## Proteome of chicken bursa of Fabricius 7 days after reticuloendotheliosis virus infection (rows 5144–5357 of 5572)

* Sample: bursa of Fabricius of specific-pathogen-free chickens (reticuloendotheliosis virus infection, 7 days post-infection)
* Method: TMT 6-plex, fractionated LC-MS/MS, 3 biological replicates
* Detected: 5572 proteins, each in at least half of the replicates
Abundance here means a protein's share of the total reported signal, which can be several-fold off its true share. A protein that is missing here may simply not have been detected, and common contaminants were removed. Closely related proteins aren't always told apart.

ITPRIP (Inositol 1,4,5-trisphosphate receptor interacting protein): 11 ppm; SCAMP4 (Secretory carrier-associated membrane protein): 11 ppm; ZCCHC24 (Zinc finger CCHC-type containing 24): 11 ppm; RAB23 (Rab23 GTPase(predicted)): 11 ppm; ENTPD2 (Ectonucleoside triphosphate diphosphohydrolase 2): 11 ppm; TOR4A (Torsin family 4 member A): 11 ppm; ELF2 (E74 like ETS transcription factor 2): 11 ppm; CCDC71 (Coiled-coil domain containing 71): 11 ppm; A0A3Q2TUN5 (UPAR/Ly6 domain-containing protein): 11 ppm; USP40 (USP domain-containing protein): 11 ppm; TIMM21 (Translocase of inner mitochondrial membrane 21): 11 ppm; PMM1 (Phosphomannomutase): 11 ppm; SACS (Sacsin molecular chaperone): 11 ppm; ABCA8 (ATP binding cassette subfamily A member 10(predicted)): 11 ppm; UBE2T (Ubiquitin conjugating enzyme E2 T): 11 ppm; ZBTB1 (Zinc finger and BTB domain containing 1): 11 ppm; TTC14 (Tetratricopeptide repeat domain 14(predicted)): 11 ppm; LSM11 (LSM11, U7 small nuclear RNA associated): 11 ppm; FBXO11 (F-box protein 11): 11 ppm; NEO1 (Neogenin): 11 ppm; PLEK (Pleckstrin(predicted)): 11 ppm; RAB33B (Ras-related protein Rab-33B): 11 ppm; DPEP1 (Dipeptidase): 11 ppm; CHCHD10 (Coiled-coil-helix-coiled-coil-helix domain containing 10): 11 ppm; MOSPD1 (Motile sperm domain containing 1): 11 ppm; FBXW9 (WD_REPEATS_REGION domain-containing protein): 11 ppm; PTPN13 (Protein tyrosine phosphatase non-receptor type 13): 11 ppm; LOC107050551 (Mitogen-activated protein kinase kinase 7): 11 ppm.
CA5A (Carbonic anhydrase): 11 ppm; SMARCA1 (SWI/SNF related, matrix associated, actin dependent regulator of chromatin, subfamily a, member 1): 11 ppm; ADAM9 (ADAM metallopeptidase domain 9(predicted)): 11 ppm; FAM171A1 (Family with sequence similarity 171 member A1): 11 ppm; WDR89 (WD repeat domain 89(predicted)): 11 ppm; CR1L (Complement regulatory GPI-anchor protein(predicted)): 11 ppm; CARS2 (Cysteinyl-tRNA synthetase 2, mitochondrial): 11 ppm; NHLRC3 (NHL repeat containing 3): 11 ppm; NDUFAF5 (Methyltransf_11 domain-containing protein): 11 ppm; USP25 (Ubiquitin specific peptidase 25): 11 ppm; DAB2 (DAB adaptor protein 2): 11 ppm; E1BXD7 (EPSTI1(predicted)): 11 ppm; OPTN (Optineurin): 11 ppm; PDZD11 (PDZ domain-containing protein 11): 11 ppm; MTPAP (Mitochondrial poly(A) polymerase): 11 ppm; ABCB6 (ATP binding cassette subfamily B member 6 (Langereis blood group)): 11 ppm; XYLT1 (Xylosyltransferase 1): 11 ppm; ATP6AP2 (ATPase H+ transporting accessory protein 2(predicted)): 11 ppm; APBB1 (Amyloid beta precursor protein binding family B member 1): 11 ppm; RXRG (Retinoic acid receptor RXR-gamma): 10 ppm; A0A3Q2TW61 (Coiled-coil and C2 domain containing 1A(predicted)): 10 ppm; LOC422308 (Sec3-PIP2_bind domain-containing protein): 10 ppm; MRPS34 (Mitochondrial ribosomal protein S34(predicted)): 10 ppm; SQSTM1 (Sequestosome 1): 10 ppm; CWH43 (Cell wall biogenesis 43 C-terminal homolog): 10 ppm; DDX55 (ATP-dependent RNA helicase DDX55): 10 ppm; SS18 (SS18 subunit of BAF chromatin remodeling complex(predicted)): 10 ppm; CUL4A (Cullin 4A): 10 ppm.
MTIF3 (Mitochondrial translational initiation factor 3(predicted)): 10 ppm; A0A3Q2UEQ5 (Fission, mitochondrial 1): 10 ppm; MED29 (Mediator complex subunit 29(predicted)): 10 ppm; EXOC3L (Putative LOC102084103(predicted)): 10 ppm; ZC3H3 (Zinc finger CCCH-type containing 3(predicted)): 10 ppm; ZNF362 (Zinc finger protein 362): 10 ppm; RRP36 (Kelch domain containing 3(predicted)): 10 ppm; NCOA3 (Nuclear receptor coactivator 3): 10 ppm; VCAN (Versican core protein): 10 ppm; DCLK1 (Doublecortin like kinase 1(predicted)): 10 ppm; POMK (Protein O-mannose kinase): 10 ppm; LICOS (ICOS ligand): 10 ppm; PDK3 (Protein-serine/threonine kinase): 10 ppm; FOXK1 (Forkhead box K1): 10 ppm; MYD88 (Myeloid differentiation primary response protein MyD88): 10 ppm; MAPKAP1 (Target of rapamycin complex 2 subunit MAPKAP1): 10 ppm; HYKK (APH domain-containing protein): 10 ppm; CIB4 (Calcium and integrin-binding protein 1(predicted)): 10 ppm; C6H10orf76 (Armadillo like helical domain containing 3): 10 ppm; GPM6B (Glycoprotein M6B(predicted)): 10 ppm; NFKBIE (NFKB inhibitor epsilon): 10 ppm; GATAD1 (GATA-type domain-containing protein): 10 ppm; A0A3Q2U320 (Carboxypeptidase X, M14 family member 2(predicted)): 10 ppm; UTP6 (UTP6 small subunit processome component(predicted)): 10 ppm; RB1CC1 (RB1 inducible coiled-coil 1): 10 ppm; SLC9A6 (Sodium/hydrogen exchanger): 9.9 ppm; GOLGA1 (Golgin A1): 9.9 ppm; TJAP1 (Tight junction-associated protein 1(predicted)): 9.9 ppm.
SUPT20H (Transcription factor SPT20 homolog): 9.9 ppm; EPHX1 (Epoxide hydrolase): 9.9 ppm; MED28 (Mediator complex subunit 28): 9.8 ppm; PTPRG (Receptor-type tyrosine-protein phosphatase gamma): 9.8 ppm; LOC396380 (Glutathione S-transferase 3): 9.7 ppm; NET1 (Neuroepithelial cell transforming 1(predicted)): 9.7 ppm; NECTIN3 (Nectin cell adhesion molecule 3): 9.7 ppm; MLXIP (MLX interacting protein): 9.7 ppm; UBL3 (Ubiquitin-like protein): 9.7 ppm; TBC1D4 (TBC1 domain family member 4): 9.6 ppm; CPS1 (Carbamoyl phosphate synthetase 1(predicted)): 9.6 ppm; SELENOF (Sep15_SelM domain-containing protein): 9.6 ppm; OPHN1 (Oligophrenin 1): 9.6 ppm; HCK (Tyrosine-protein kinase): 9.6 ppm; LOC101747868 (UPAR/Ly6 domain-containing protein): 9.6 ppm; TRAF3 (TNF receptor-associated factor): 9.5 ppm; D2HGDH (D-2-hydroxyglutarate dehydrogenase): 9.5 ppm; BBOX1 (Gamma-butyrobetaine hydroxylase 1): 9.5 ppm; PRDM10 (PR/SET domain 10): 9.4 ppm; ELMSAN1 (ELM2 and Myb/SANT domain containing 1): 9.4 ppm; PPP1R13B (Protein phosphatase 1 regulatory subunit 13B): 9.4 ppm; INF2 (Inverted formin-2(predicted)): 9.4 ppm; E1BRT8 (Lysine demethylase 2B): 9.4 ppm; SIRT3 (NAD-dependent protein deacetylase): 9.4 ppm; PODXL (Podocalyxin): 9.4 ppm; CLEC16A (C-type lectin domain containing 16A): 9.3 ppm; GNPNAT1 (Glucosamine 6-phosphate N-acetyltransferase): 9.3 ppm; ATG9A (Autophagy-related protein 9): 9.3 ppm.
PCDH1 (Protocadherin 1): 9.3 ppm; LIAS (Lipoyl synthase, mitochondrial): 9.3 ppm; GTF3C4 (General transcription factor IIIC subunit 4): 9.3 ppm; MYL4 (Myosin light chain, embryonic): 9.3 ppm; TUBGCP6 (Gamma-tubulin complex component): 9.2 ppm; F1NTL3 (HEAT repeat containing 6): 9.2 ppm; NCEH1 (Neutral cholesterol ester hydrolase 1): 9.2 ppm; GHDC (GH3 domain containing): 9.2 ppm; ITGA7 (Integrin subunit alpha 7): 9.2 ppm; SLC7A6OS (Iwr1 domain-containing protein): 9.2 ppm; USP28 (Ubiquitin carboxyl-terminal hydrolase 28): 9.2 ppm; MRC1 (MRC1L-A(predicted)): 9.2 ppm; SURF1 (Surfeit locus protein 1): 9.2 ppm; MSL3 (MSL complex subunit 3): 9.2 ppm; GOSR2 (Golgi SNAP receptor complex member 2 (Fragment)(predicted)): 9.1 ppm; CD276 (CD276 molecule(predicted)): 9.1 ppm; DCP2 (Decapping mRNA 2): 9.1 ppm; MYO10L (Unconventional myosin-X(predicted)): 9.1 ppm; PDE3A (Phosphodiesterase): 9.1 ppm; LOC776273 (1-phosphatidylinositol 4,5-bisphosphate phosphodiesterase gamma): 9.1 ppm; A0A3Q3A673 (Calponin-homology (CH) domain-containing protein): 9.1 ppm; RIC1 (RIC1 homolog, RAB6A GEF complex partner 1): 9 ppm; UBE3C (HECT domain-containing protein): 9 ppm; SLC30A1 (Solute carrier family 30 member 1): 9 ppm; IKBKE (Inhibitor of nuclear factor kappa B kinase subunit epsilon): 8.9 ppm; JMY (Junction mediating and regulatory protein, p53 cofactor): 8.9 ppm; FAM107B (Family with sequence similarity 107 member B): 8.9 ppm; SELENOW (Selenoprotein W): 8.9 ppm.
C8H1ORF21 (Chromosome 1 open reading frame 21): 8.9 ppm; ZSWIM8 (SWIM-type domain-containing protein): 8.9 ppm; CNST (Consortin, connexin sorting protein): 8.9 ppm; LOC776594 (Putative LOC102098769(predicted)): 8.8 ppm; TMED8 (GOLD domain-containing protein): 8.8 ppm; BCL9 (BCL9 transcription coactivator): 8.7 ppm; MTMR8 (Phosphatidylinositol-3,5-bisphosphate 3-phosphatase MTMR8): 8.7 ppm; WDFY3 (WD repeat and FYVE domain containing 3): 8.7 ppm; LOC107050411 (Ras interacting protein 1): 8.7 ppm; MYO1E (Myosin IE): 8.6 ppm; CEP57 (Centrosomal protein 57): 8.6 ppm; SETD5 (SET domain-containing protein): 8.6 ppm; A0A3Q2U9R2 (GST N-terminal domain-containing protein): 8.6 ppm; TRIM24 (Tripartite motif containing 24): 8.5 ppm; GAB1 (GRB2 associated binding protein 1): 8.5 ppm; COA7 (Cytochrome c oxidase assembly factor 7A(predicted)): 8.5 ppm; PRKD1 (Serine/threonine-protein kinase): 8.5 ppm; PIAS4 (Protein inhibitor of activated STAT 4): 8.4 ppm; POLH (UmuC domain-containing protein): 8.4 ppm; RAB43 (Ras-related protein Rab-43(predicted)): 8.4 ppm; SIX5 (SIX homeobox 4): 8.4 ppm; COL15A1 (LAM_G_DOMAIN domain-containing protein): 8.4 ppm; DHTKD1 (Dehydrogenase E1 and transketolase domain containing 1): 8.3 ppm; PTPRM (Protein tyrosine phosphatase receptor type M): 8.3 ppm; ABCA3 (ATP binding cassette subfamily A member 3): 8.3 ppm; NEDD4 (E3 ubiquitin-protein ligase): 8.3 ppm; LETM1 (Mitochondrial proton/calcium exchanger protein): 8.3 ppm; BAP1 (Ubiquitin carboxyl-terminal hydrolase BAP1): 8.3 ppm.
ANAPC5 (Anaphase-promoting complex subunit 5): 8.3 ppm; COQ6 (Ubiquinone biosynthesis monooxygenase COQ6, mitochondrial): 8.2 ppm; MPP6 (Membrane palmitoylated protein 6): 8.2 ppm; LOC100857191 (C-C motif chemokine): 8.2 ppm; C1R (Complement C1r): 8.2 ppm; POLR2K (RNA polymerase II subunit K): 8.2 ppm; SH3D19 (SH3 domain containing 19): 8.2 ppm; BAG2 (BCL2 associated athanogene 2): 8.2 ppm; LOC100859084 (Zinc finger protein 2 (Fragment)(predicted)): 8.2 ppm; RCOR3 (REST corepressor 3): 8.1 ppm; A0A3Q2U958 (Coenzyme A synthase): 8.1 ppm; IGBP1 (Uncharacterized protein): 8.1 ppm; PHF21A (PHD-type domain-containing protein): 8.1 ppm; ENTPD5 (Ectonucleoside triphosphate diphosphohydrolase 5): 8.1 ppm; NPL (N-acetylneuraminate lyase): 8.1 ppm; SLC6A9 (Transporter): 8.1 ppm; cRhoB (GTP-binding protein): 8.1 ppm; ALG2 (ALG2 alpha-1,3/1,6-mannosyltransferase): 8 ppm; ZFYVE26 (Zinc finger FYVE-type containing 26): 8 ppm; PNPLA7 (lysophospholipase): 8 ppm; UBN1 (Ubinuclein 1(predicted)): 8 ppm; SIVA1 (Apoptosis regulatory protein Siva(predicted)): 8 ppm; F12 (HGF activator): 8 ppm; HRAS (GTPase HRas): 8 ppm; TMCO4 (Transmembrane and coiled-coil domains 4): 8 ppm; CRBN (Protein cereblon): 7.9 ppm; CEP85 (Centrosomal protein 85): 7.9 ppm; PTMA (Prothymosin alpha(predicted)): 7.9 ppm.
ASAP3 (ArfGAP with SH3 domain, ankyrin repeat and PH domain 3): 7.8 ppm; CISD3 (ZnF_CDGSH domain-containing protein(predicted)): 7.8 ppm; PDZD8 (PDZ domain containing 8): 7.7 ppm; NDUFB4 (NADH dehydrogenase [ubiquinone] 1 beta subcomplex subunit 4): 7.7 ppm; LOC107049953 (Semaphorin 4C): 7.7 ppm; TMEM9B (TMEM9 domain family member B): 7.6 ppm; FCHSD2 (FCH and double SH3 domains 2): 7.6 ppm; SRXN1 (Sulfiredoxin): 7.6 ppm; GLCCI1 (Glucocorticoid induced 1(predicted)): 7.6 ppm; INTS2 (Integrator complex subunit 2): 7.6 ppm; LOC107050163 (Trans-2,3-enoyl-CoA reductase(predicted)): 7.6 ppm; DYNLT3 (Dynein light chain Tctex-type 3(predicted)): 7.6 ppm; KIAA1462 (Junctional cadherin 5 associated): 7.6 ppm; LOC100858626 (Zinc finger AN1-type containing 2B): 7.5 ppm; PPP1R9A (Protein phosphatase 1 regulatory subunit 9A): 7.5 ppm; HYAL2 (Hyaluronidase): 7.5 ppm; PAFAH2 (Platelet-activating factor acetylhydrolase): 7.5 ppm; MTIF2 (Tr-type G domain-containing protein): 7.4 ppm.